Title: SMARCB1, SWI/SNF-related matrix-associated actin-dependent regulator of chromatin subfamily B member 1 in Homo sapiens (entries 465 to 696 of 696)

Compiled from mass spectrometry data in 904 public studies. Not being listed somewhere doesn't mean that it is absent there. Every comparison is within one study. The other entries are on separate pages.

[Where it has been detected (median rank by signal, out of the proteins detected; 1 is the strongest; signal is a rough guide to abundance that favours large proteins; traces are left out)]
intestinal organoid monolayers (Homo sapiens with microbial community): rank 3300 of 6300 (1 study)
cardiac endothelial cells: rank 3800 of 8400 (1 study)
143B cells: rank 2800 of 4500 (1 study)
endometrium: rank 2600 of 4000 (1 study)
bone marrow mesenchymal stromal cells: rank 3200 of 5800 (1 study)
LM2 cells: rank 3600 of 7400 (1 study)
bladder cancer cell lines: rank 2900 of 4900 (1 study)
dermal fibroblasts: rank 3200 of 5900 (3 studies, 2200 to 3800)
HEK293T cells (Homo sapiens with Severe acute respiratory syndrome coronavirus 2): rank 3100 of 5200 (1 study)
coronary artery endothelial cells: rank 2900 of 4800 (1 study)
hepatocytes: rank 2700 of 4100 (1 study)
low-grade serous ovarian carcinoma cell lines: rank 3200 of 5500 (1 study)
kidney tubular epithelial cells: rank 4100 of 9200 (1 study)
HPNE cells: rank 3000 of 4900 (1 study)
microglia: rank 3600 of 7200 (1 study)
colon goblet cells: rank 3500 of 6800 (1 study)
HPAF-II cells: rank 3000 of 4900 (1 study)
placenta barrier model: rank 3700 of 7000 (1 study)
PNT1A cells: rank 3200 of 5300 (1 study)
skin organoid epidermis: rank 3800 of 7100 (1 study)
bone marrow plasma cells: rank 3200 of 4900 (2 studies, 2500 to 3800)
synovial fibroblasts: rank 3500 of 6000 (1 study)
2-cell embryo: rank 3500 of 6100 (1 study)
blood outgrowth endothelial cells: rank 4200 of 8300 (1 study)
MFM223 and MDA-MB-231 cells: rank 3800 of 6900 (1 study)
glioblastoma cells: rank 3700 of 6400 (5 studies, 1400 to 4700)
bronchial epithelial cells: rank 3100 of 4600 (2 studies, 2500 to 3700)
jejunal enteroids: rank 3800 of 6700 (1 study)
granulosa cells: rank 3300 of 5200 (2 studies, 3000 to 3600)
jejunal enterocytes: rank 3600 of 6200 (1 study)
Ishikawa cells: rank 3400 of 5400 (2 studies, 2500 to 4200)
intestinal epithelial cell monolayers: rank 3400 of 5500 (1 study)
dermal lymphatic endothelial cells: rank 3200 of 4600 (1 study)
vertebra bone marrow: rank 3400 of 5400 (1 study)
N/TERT keratinocytes: rank 3200 of 4700 (1 study)
monocyte-derived macrophages: rank 3600 of 5800 (4 studies, 2100 to 3900)
OV81.2 cells: rank 4000 of 7200 (1 study)
iPSC-derived myoblasts: rank 3600 of 5700 (1 study)
colon mucosa: rank 3400 of 4900 (1 study)
patient-derived tumoroids: rank 3900 of 6600 (1 study)
A-498 cells: rank 4200 of 7400 (1 study)
HFFF2 cells: rank 4000 of 6700 (1 study)
liver sinusoidal endothelial cells: rank 4000 of 6800 (1 study)
induced hepatocytes: rank 3800 of 5900 (1 study)
craniopharyngioma: rank 3600 of 5300 (1 study)
DKFZ-BT40 cells: rank 3800 of 5600 (1 study)
AsPC-1 cells: rank 4100 of 6700 (1 study)
fibroblasts (Homo sapiens with Murine respirovirus): rank 4300 of 7300 (1 study)
bronchial epithelial cells (Homo sapiens with Severe acute respiratory syndrome coronavirus 2): rank 3700 of 5400 (1 study)
SKOV3-IP1 cells: rank 4000 of 6300 (1 study)
LNCaP AI cells: rank 4200 of 6700 (1 study)
HaCaT cells (Homo sapiens with Human alphaherpesvirus 1): rank 3900 of 5800 (1 study)
synovial membrane: rank 4300 of 7000 (1 study)
liver: rank 4300 of 7000 (2 studies, 3900 to 4700)
tumor pericytes: rank 3900 of 5600 (1 study)
urothelial cells (Homo sapiens with BK polyomavirus): rank 4500 of 7500 (1 study)
kidney tubulointerstitium: rank 4300 of 6800 (1 study)
urothelial cells: rank 4600 of 7500 (1 study)
iPSC-derived astrocytes (Homo sapiens with JC polyomavirus): rank 4600 of 7600 (1 study)
THP-1 macrophages (Homo sapiens with Vaccinia virus): rank 4600 of 7200 (1 study)
jejunal mucosa: rank 4400 of 6400 (1 study)
IMR-90 cells: rank 4800 of 7500 (1 study)
metastatic pancreatic ductal adenocarcinoma tumor: rank 4800 of 7000 (1 study)
prefrontal cortex: rank 5400 of 8500 (1 study)
renal proximal tubular epithelial cells: rank 5100 of 7500 (1 study)
mammary xenograft tumor (Homo sapiens with Mus musculus): rank 5400 of 8100 (1 study)
renal proximal tubular epithelial cells (Homo sapiens with BK polyomavirus): rank 5200 of 7500 (1 study)
head and neck squamous cell carcinoma tumor: rank 6000 of 9200 (1 study)

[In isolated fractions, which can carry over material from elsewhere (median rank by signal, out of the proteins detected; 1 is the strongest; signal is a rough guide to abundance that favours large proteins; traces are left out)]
foreskin fibroblasts, nucleus: rank 220 of 4500 (1 study)
HEK293F cells, nucleus: rank 380 of 5100 (1 study)
HEK293 cells, chromatin: rank 380 of 4500 (1 study)
BEAS-2B cells, nucleus: rank 360 of 3600 (1 study)
U2OS cells, chromatin: rank 450 of 3600 (2 studies, 150 to 760)
Jurkat cells, extracellular vesicles: rank 460 of 3600 (1 study)
HL-60 cells, nucleus: rank 400 of 1900 (1 study)
HEK293 cells, polysome fractions 9-10: rank 570 of 2900 (1 study)
KBM-7 cells, chromatin: rank 620 of 3200 (1 study)
HEK293 cells, polysome fractions 11-20: rank 520 of 2300 (1 study)
HD-MB03 cells, nucleus: rank 520 of 2200 (1 study)
HEK293 cells, Sarkosyl-soluble fraction: rank 660 of 3300 (1 study)
U2OS cells, nucleus: rank 660 of 3100 (1 study)
MCF7 cells, extracellular vesicles: rank 630 of 2600 (1 study)
HCT116 cells, nucleus: rank 610 of 2500 (2 studies, 540 to 680)
fibroblasts, nucleus: rank 1000 of 6600 (1 study)
fibroblasts, nucleus (Homo sapiens with Murine respirovirus): rank 1000 of 6600 (1 study)
blood plasma, depleted of abundant proteins: rank 600 of 2200 (1 study)
Huh7 cells, nucleus: rank 1000 of 4200 (1 study)
kidney organoids, cellular fraction: rank 1000 of 4100 (1 study)
MDA-MB-231 cells, nucleus: rank 1100 of 4600 (1 study)
engineered vascular tissue, ECM-enriched extract (guanidine): rank 1500 of 7800 (1 study)
RPE1 cells, chromatin: rank 1200 of 4600 (1 study)
HEK293 cells, nucleoplasm: rank 1200 of 4000 (1 study)
glioblastoma cells, mitochondria-associated membranes: rank 1600 of 7500 (1 study)
foreskin fibroblasts, cytoplasm: rank 1600 of 5900 (1 study)

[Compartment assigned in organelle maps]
nucleus: NCI-H1568 cells, NCI-H1975 cells, NCI-H2009 cells, U2OS cells, HEK293 cells, SGBS preadipocytes, iNeurons
chromatin: U2OS cells, A549 cells

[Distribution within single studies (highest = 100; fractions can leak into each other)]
bone cancer cell lines 100, prostate cancer cell lines 84, esophagus cancer cell lines 73, autonomic ganglia cancer cell lines 72, down to soft tissue cancer cell lines 29
embryoid bodies 100, induced pluripotent stem cells 62, foreskin fibroblasts 37
induced pluripotent stem cells 100, HT-29 cells 62, RKO cells 51
A375 cells 100, RPMI-7951 cells 97, G-361 cells 61, SK-MEL-1 cells 52, down to SH-4 cells 43
embryonic stem cells 100, 2102Ep cells 61, foreskin fibroblasts 22
induced pluripotent stem cells 100, iPSC-derived endothelial cells 25, HUVEC 24
HLE cells 100, HLF cells 95, Huh7 cells 75, HuH-1 cells 69, down to SNU-387 cells 42
Jurkat cells 100, K562 cells 94, BLM cells 76, SK-MEL-2 cells 71, down to A431 cells 49
SW1990 cells 100, PANC-1 cells 97, HPAC cells 68, AsPC-1 cells 32, down to MIA PaCa-2 cells 14
KURAMOCHI cells 100, OVSAHO cells 93, ES-2 cells 91, NIH:OVCAR-3 cells 91, down to SK-OV-3 cells 44
fractions of neural stem cells: nucleus 100, whole 21, cytosol 5
fractions of HEK293T cells: whole 100, microsomes 79, REEP5-positive ER membrane vesicles 41

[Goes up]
triple-negative breast tumor vs matched adjacent non-tumor tissue [surgically resected breast tissue from patients with triple-negative breast cancer]: 1.5-fold (n=9)
BT-549 triple-negative breast cancer cells vs non-tumorigenic MCF-10A cells [human BT-549 breast cancer cells vs human MCF-10A breast epithelial cells]: 1.8-fold (n=9)
embryoid bodies vs iPSCs [embryoid bodies differentiated from human hi12 iPSCs vs human hi12 induced pluripotent stem cells]: 1.6-fold (n=3)
Httex1 72Q vs Httex1 16Q [urea-soluble insoluble fraction of human HEK293 cells transfected with huntingtin exon 1 constructs]: 1.7-fold (n=3)
MLN4924 (2 µM, 24 h) vs DMSO [human HEK293T cells]: 1.7-fold (n=3)
chronic heat stress 39 °C for 1 day vs 37 °C, wild type [human HEK293T cells]: 1.6-fold (n=3)
MLN4924 vs DMSO in complete medium [human HEK293T cells]: 2.4-fold (n=4)
MG132 vs DMSO in cysteine-free medium [human HEK293T cells]: 2.1-fold (n=4)
MLN4924 vs DMSO in cysteine-free medium [human HEK293T cells]: 2-fold (n=4)
HNF4A DNA-binding domain deletion vs wild type, at day 9 [hepatic progenitor cells (day 9 of differentiation) derived from human embryonic stem cells]: 2-fold (n=4)
day 3 of neuronal differentiation vs undifferentiated iPSCs [human KOLF2.1J iPSCs differentiated into neurons in culture]: 1.6-fold (n=5)
day 5 vs day 0 of doxycycline-induced NGN3 differentiation [human NGN3-inducible iPSC-derived neurons (NGN3m line) differentiated in culture]: 1.6-fold (n=3)
day 5 vs day 3 of doxycycline-induced NGN3 differentiation [human NGN3-inducible iPSC-derived neurons (NGN3m line) differentiated in culture]: 1.6-fold (n=3)
HSV-1 (MOI 1, 5 days) vs mock infection [human iPSC-derived (KOLF2.1J) neurons differentiated for 21 days]: 1.6-fold (n=3)
hepatocellular carcinoma tumor vs adjacent non-tumor tissue [liver tissue from patients with hepatocellular carcinoma]: 3.2-fold (n=124)
large cell neuroendocrine carcinoma vs adenocarcinoma [early-stage non-small cell lung cancer tumours]: 1.4-fold (n=10)
100 nM crenolanib vs DMSO control [extracellular vesicles secreted by human MOLM-14 acute myeloid leukemia cells]: 1.3-fold (n=3)
Semliki Forest virus infection vs mock [human THP-1 cells]: 2.1-fold (n=4)

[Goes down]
RTCB knockout vs non-targeting control, both pre-treated with interferon alpha [human A549 lung adenocarcinoma cells pre-treated with interferon alpha]: quantified only in NTC control (n=4)
day 70 vs day 0 of differentiation [human cerebral organoids derived from stem cells]: 1.5-fold (n=4)
day 120 vs day 0 of differentiation [human cerebral organoids derived from stem cells]: 1.6-fold (n=4)
cortical organoids (IDMA medium) vs undifferentiated iPSCs [10-week cortical organoids differentiated from human induced pluripotent stem cells vs human induced pluripotent stem cells (UCLiOO017-A-1 line)]: 1.7-fold (n=3)
cortical organoids (BrainPhys medium) vs undifferentiated iPSCs [10-week cortical organoids differentiated from human induced pluripotent stem cells vs human induced pluripotent stem cells (UCLiOO017-A-1 line)]: 3-fold (n=3)
doxycycline-induced EWSR1-FLI1 knockdown vs untreated [human EW-7 Ewing sarcoma cells with doxycycline-inducible EWSR1-FLI1 shRNA]: 1.5-fold (n=3)
5 µM FRB44 vs untreated [patient-derived GNS166 glioma stem cells cultured as adherent neural stem cell cultures]: 2.1-fold (n=4)
5 µM FRB56 vs untreated [patient-derived GNS166 glioma stem cells cultured as adherent neural stem cell cultures]: 2.1-fold (n=4)
YRDC knockdown vs control knockdown, both in high threonine medium [human GSC456 glioblastoma stem cells]: 1.3-fold (n=4)
day 12 of hepatogenic differentiation vs day 0 undifferentiated [human induced pluripotent stem cells undergoing hepatogenic differentiation]: 2.4-fold (n=4)
sodium butyrate (0.5 mM, 5 days) vs undifferentiated [human HL-60 clone 15 cells]: 1.9-fold (n=4)
replicative senescent vs proliferative [NP-40-insoluble fraction of human IMR90 lung fibroblasts]: 1.5-fold (n=4)
induced hepatocytes vs iPSCs, both control [induced hepatocytes differentiated from human iPSCs in culture vs human induced pluripotent stem cells]: 2-fold (n=5)
Ngn2-induced neurons (18 days) vs hiPSCs [human hiPSC-derived Ngn2-induced neurons vs human hiPSCs]: 2.5-fold (n=2)
Torin vs untreated, in quintuple ER-phagy receptor knockout [day-12 induced neurons derived from human H9 embryonic stem cells]: 1.4-fold (n=3)
day 60 vs day 5 of maturation, cTnC D65A mutant [human iPSC-derived cardiomyocytes]: 3.9-fold (n=3)
iPSC-derived endothelial cells (day 21) vs undifferentiated iPSCs [human iPSC-derived endothelial cells vs human induced pluripotent stem cells]: 3.9-fold (n=3)
day 17 of differentiation vs day 0 [human induced pluripotent stem cells differentiated into keratinocytes in culture]: 1.6-fold (n=5)
day 28 of neuronal differentiation vs undifferentiated iPSCs [human KOLF2.1J iPSCs differentiated into neurons in culture]: 1.5-fold (n=5)
day 4 of differentiation vs day 0 iPSCs [human Ff-I01 iPSCs differentiated into hepatocyte-like cells in 2D culture]: 1.5-fold (n=2)
day 13 of differentiation vs day 0 iPSCs [human Ff-I01 iPSCs differentiated into hepatocyte-like cells in 2D culture]: 1.5-fold (n=3)
day 17 of differentiation vs day 0 iPSCs [human Ff-I01 iPSCs differentiated into hepatocyte-like cells in 2D culture]: 1.9-fold (n=2)
day 21 of differentiation vs day 0 iPSCs [human Ff-I01 iPSCs differentiated into hepatocyte-like cells in 2D culture]: 2.6-fold (n=3)
apical-out suspension culture vs Matrigel culture, both in differentiation medium for 6 days [human jejunal enteroids derived from adult stem cells]: 1.8-fold (n=4)
heat shock (0 h recovery) vs mock shock [NP-40-soluble proteins of human K562 cells]: 1.9-fold (n=3)
heat shock (1 h recovery) vs mock shock [NP-40-soluble proteins of human K562 cells]: 1.7-fold (n=3)
heat shock (2 h recovery) vs mock shock [NP-40-soluble proteins of human K562 cells]: 1.7-fold (n=3)
STARD7 shRNA knockdown vs control shRNA [human MCF7 breast cancer cells]: 2-fold (n=3)
palbociclib (7 days) vs DMSO, in serum-containing medium [human MDA-MB-231 breast cancer cells]: 1.7-fold (n=2)
palbociclib (7 days) vs DMSO, serum-free medium for the last 24 h [human MDA-MB-231 breast cancer cells]: 1.8-fold (n=3)
BCL2 inhibitor (72 h) vs DMSO [human high-grade serous ovarian cancer cells]: 1.6-fold (n=3)
JWJ-01-306 (5 days) vs DMSO [human pancreatic ductal adenocarcinoma cells]: 1.6-fold (n=3)
day 59 duct-like organoids vs day 13 pancreatic progenitors [pancreatic cells differentiated in vitro from human embryonic stem cell line HUES8]: 1.3-fold (n=3)
day 8 vs day 0 of neuronal induction, 2D culture [human ReNcell neural stem cells differentiated into neurons]: 1.3-fold (n=2)
day 18 vs day 0 of neuronal induction, 2D culture [human ReNcell neural stem cells differentiated into neurons]: 1.4-fold (n=2)
palbociclib 6 days vs 2 days [human RPE1 cells arrested in G1 with palbociclib]: 1.4-fold (n=3)
palbociclib alone (enlarged) vs palbociclib plus Torin1 for 6 days [human RPE1 cells arrested in G1 with palbociclib]: 1.4-fold (n=3)
10 µM TBBPA vs DMSO (8 days) [in vitro differentiated human SGBS adipocytes]: 1.6-fold (n=4)
differentiation for 10 days vs undifferentiated, wild type [human SH-SY5Y neuroblastoma cells]: 1.5-fold (n=3)
PMA-differentiated M0 macrophages vs undifferentiated THP-1 monocytes [PMA-differentiated human THP-1 macrophages vs human THP-1 cells]: 1.6-fold (n=3)
aging vs control [human WI-38 fibroblast cells]: 2-fold

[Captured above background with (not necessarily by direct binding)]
anti-PP4C vs IgG, control shRNA [immunoprecipitates from human 59M ovarian cancer cells]: quantified only in ctrl PP4C IP (n=3)
TMEM98-BirA* pull-down vs BirA* alone [streptavidin pull-downs of biotinylated proteins from human ARPE-19 cells stably expressing BirA* fusions]: 2.4-fold (n=3)
guanidine-extracted ECM-enriched fraction vs tissue lysis buffer soluble fraction [engineered vascular tissues (fibrin-based 3D hydrogels) from primary human aortic smooth muscle cells, deglycosylated]: 5.9-fold (n=7)
BirA*-GR pull-down vs BirA* alone, both with dexamethasone [BioID streptavidin pull-downs of BirA*-GR from human Flp-In T-REx 293 cells vs streptavidin pull-downs of BirA* control from human Flp-In T-REx 293 cells]: 31-fold (n=2)
SRBD1-HA pull-down vs parental cells without HA tag [anti-HA pull-downs from formaldehyde-crosslinked human HAP1 cells]: quantified only in SRBD1-HA bait (n=4)
ARID1A antibody pull-down vs IgG control [anti-ARID1A co-immunoprecipitations from human HBLAK urothelial cells]: quantified only in ARID1A IP (n=3)
base-edited endogenous p53-BirA* fusion vs uncut T2A-BirA* cells (no guide RNA) [streptavidin pull-downs from human HCT116 cells]: 2.5-fold (n=3)
EYA4-APEX vs cytosolic APEX [APEX proximity-labelling streptavidin pull-downs from human HEK293 cells expressing mu-opioid receptor]: 8.6-fold (n=3)
full-length RNPS1-UltraID vs NLS-UltraID control [streptavidin pull-downs of biotinylated proteins from human HEK293 Flp-In T-REx cells expressing Myc-UltraID constructs]: quantified only in RNPS1 full-length (n=4)
KAT6A wild-type pull-down vs GFP alone [anti-FLAG pull-downs from human HEK293 cells stably expressing FLAG-HA-tagged proteins]: quantified only in KAT6A wild-type (n=2)
KAT6A WH1 KQ-AA mutant pull-down vs GFP alone [anti-FLAG pull-downs from human HEK293 cells stably expressing FLAG-HA-tagged proteins]: quantified only in KAT6A WH1 mutant (n=3)
C-terminal BirA-PAX3-FOXO1 proximity labelling vs BirA alone [streptavidin pull-downs of biotinylated proteins from human HEK293T cells]: quantified only in C-BirA PAX3-FOXO1 (n=4)
TurboID-FOXN4 pull-down vs TurboID alone [streptavidin pull-downs from human 293T cells expressing TurboID]: 4.6-fold (n=3)
chromatosome (unmodified H1.2) pull-down vs empty beads [streptavidin-bead pull-downs from human HEK293T cell lysate]: 8.1-fold (n=3)
anti-GFP vs anti-IgG pull-down, cells expressing mRFP-Q74 and GFP [immunoprecipitates from human HEK293T cells]: quantified only in anti-GFP, Q74+GFP (n=3)
anti-GFP vs anti-IgG pull-down, cells expressing mRFP-Q74 and GFP-SPP [immunoprecipitates from human HEK293T cells]: quantified only in anti-GFP, Q74+SPP (n=3)
G4PID pull-down vs miniTurbo alone [streptavidin pull-downs from human HEK293T cells expressing miniTurbo]: 9-fold (n=3)
RPL28-9xFLAG pull-down vs parental HEK293T pull-down [anti-FLAG pull-downs from human HEK293T cells]: 2.1-fold (n=4)
RPS18-9xFLAG pull-down vs parental HEK293T pull-down [anti-FLAG pull-downs from human HEK293T cells]: 2.2-fold (n=4)
BRG1 immunoprecipitation vs IgG control [nuclear extracts of human embryonic stem cell-derived retinal pigmented epithelium (hES-RPE) cells]: 170-fold (n=3)
anti-AAK1 IP from wild-type vs AAK1 knockout cells [anti-AAK1 immunoprecipitates from human hTERT RPE1 cells]: 13-fold (n=4)
anti-GATA4 pull-down from wild-type vs GATA4-knockout cells [anti-GATA4 pull-downs from nuclear extracts of human iPSC-derived cardiac progenitors]: 5.6-fold (n=3)
anti-BAF155 pull-down vs rabbit IgG control [co-immunoprecipitations from nuclear fractions of human LNCaP-AR cells]: quantified only in BAF155 LNCaP-AR (n=2)
ARID1A bait pull-down vs no-bait control, both etoposide-treated [anti-FLAG pull-downs from human MCF10A cells]: quantified only in ARID1A (n=3)
SMARCB1 bait pull-down vs no-bait control, both etoposide-treated [anti-FLAG pull-downs from human MCF10A cells]: quantified only in SMARCB1 (n=3)
ARID1A bait pull-down vs no-bait control, both etoposide-treated [anti-FLAG pull-downs from human MCF7 cells]: 31-fold (n=3)
SMARCB1 bait pull-down vs no-bait control, both etoposide-treated [anti-FLAG pull-downs from human MCF7 cells]: 220-fold (n=3)
MAF short isoform-BioID2-HA pull-down vs myc-BioID2 alone [streptavidin pull-downs of biotinylated proteins from human MCF7 cells]: 6.3-fold (n=2)
C/EBPα p42-BirA vs BirA alone [neutravidin pull-downs of biotinylated proteins from human NB4 cells expressing BirA ligase]: 4.2-fold (n=8)
C/EBPα p30-BirA vs BirA alone [neutravidin pull-downs of biotinylated proteins from human NB4 cells expressing BirA ligase]: 3.2-fold (n=4)
anti-BAF155 pull-down vs rabbit IgG control [co-immunoprecipitations from nuclear fractions of human NCI-H660 cells]: quantified only in BAF155 H660 (n=3)
TurboID-TRIM52 pull-down vs TurboID-EGFP pull-down, both untreated [streptavidin pull-downs of biotinylated proteins from human RKO cells expressing TurboID-TRIM52 vs streptavidin pull-downs of biotinylated proteins from human RKO cells expressing TurboID-EGFP]: 2.7-fold (n=3)
UVC-irradiated EdU-labelled vs non-irradiated EdU-labelled [anti-EdU/streptavidin pull-downs of repaired chromatin from hTert-immortalised human skin fibroblasts]: 6-fold (n=3)
UVC-irradiated EdU-labelled vs UVC-irradiated unlabelled [anti-EdU/streptavidin pull-downs of repaired chromatin from hTert-immortalised human skin fibroblasts]: 4.2-fold (n=3)
ARID1A antibody pull-down vs IgG control [anti-ARID1A co-immunoprecipitations from human UROtsa urothelial cells]: 610-fold (n=3)
SUMO2/3 pull-down vs IgG control pull-down, vehicle-treated [RIME chromatin pull-downs from human VCaP cells]: 16-fold (n=3)
AR pull-down vs normal rabbit serum control pull-down, both with DHT for 2 h [RIME chromatin pull-downs from human VCaP cells]: quantified only in AR DMSO DHT (n=3)

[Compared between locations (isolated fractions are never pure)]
embryonal carcinoma cells vs foreskin fibroblasts [Homo sapiens]: 2.6-fold higher (n=3)
late vs early endosomes, infected without amphotericin B [Homo sapiens A549 cells]: 1.6-fold higher (n=3)
blood outgrowth endothelial cells vs umbilical vein endothelial cells, both untreated [Homo sapiens]: 1.8-fold lower (n=3)
nucleus vs cytosol, resting cells [Homo sapiens CD4+ T cells]: 3.3-fold higher (n=3)
nucleus vs cytoplasm in mock-infected cells [Homo sapiens cultured cells]: 49-fold higher (n=4)
embryonic stem cells vs foreskin fibroblasts [Homo sapiens]: 4.6-fold higher (n=3)
fibroblasts vs iPSCs [Homo sapiens]: 1.7-fold lower (n=3)
foreskin fibroblasts vs H9 embryonic stem cells [Homo sapiens]: 1.4-fold lower (n=3)
foreskin fibroblasts vs HS980 embryonic stem cells [Homo sapiens]: 1.5-fold lower (n=3)
nuclear vs cytoplasmic fraction, mock-infected [Homo sapiens foreskin fibroblasts]: 12-fold higher (n=3)
nuclear fraction vs cytoplasmic fraction [Homo sapiens HEK293F cells]: 13-fold higher (n=4)
HLE cells vs PH5CH hepatocytes [Homo sapiens]: 1.8-fold higher (n=3)
HT-29 cells vs iPSCs [Homo sapiens]: 1.6-fold lower (n=3)
HUVECs vs iPSCs [Homo sapiens]: 4.1-fold lower (n=3)
neurites vs somata, wild-type ZNF804A [Homo sapiens iPSC-derived cortical neurons]: 2.6-fold lower (n=5)
100,000 g pellet vs 10,000 g pellet [extracellular vesicles from conditioned medium of human Jurkat cells]: 1.7-fold lower (n=3)
CD44-negative GLAST-negative oligodendrocyte-like cells vs CD44-positive GLAST-positive astrocyte-like cells [sorted cells of the IDH1-mutant astrocytoma-derived line LGG275 after growth factor withdrawal]: 1.7-fold higher (n=3)
low-density vs normal-density neutrophils, both after surgery [Homo sapiens]: 4.5-fold higher (n=4)
nucleus vs whole cell input [human neural stem cells]: 4.6-fold higher (n=4)
nucleus vs cytosol [human neural stem cells]: 19-fold higher (n=4)
ductal organoids vs exocrine tissue [Homo sapiens]: quantified only in Ductal organoids (n=2)
RKO cells vs iPSCs [Homo sapiens]: 1.9-fold lower (n=3)
SCC-25 cells vs HSC-6 cells [Homo sapiens]: 2.4-fold lower (n=3)

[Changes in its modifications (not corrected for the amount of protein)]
K70 acetylation (Q12824): HDAC2 knockout with catalytically inactive HDAC2 vs wild type [human HAP1 cells]: 1.6-fold higher (n=3)
S129 phosphorylation (Q12824): 10% serum (10 min) vs untreated [human cardiac myocytes (HCM) in culture]: 8.6-fold higher (n=4)
S129 phosphorylation (Q12824): 10% serum (10 min) vs untreated [human HaCaT cells]: 1.7-fold higher (n=4)
S129 phosphorylation (Q12824): SCF (8 min) vs untreated [human skin-derived mast cells cultured from skin]: quantified only in SCF 8 min (n=3)